## F2E598 – Predicted protein in Hordeum vulgare

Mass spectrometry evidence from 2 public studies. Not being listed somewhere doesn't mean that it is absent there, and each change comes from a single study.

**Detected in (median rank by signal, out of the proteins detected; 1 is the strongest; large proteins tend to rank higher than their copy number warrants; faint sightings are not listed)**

root: rank 110 of 1900 (1 study)
shoot: rank 110 of 1800 (1 study)
root tip: rank 430 of 3900 (1 study)

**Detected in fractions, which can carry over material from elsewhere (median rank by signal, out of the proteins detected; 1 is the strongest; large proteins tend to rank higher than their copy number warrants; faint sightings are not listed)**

root tip, chromosome-depleted fraction: rank 260 of 4200 (1 study)
root tip, chromosomes: rank 730 of 3400 (1 study)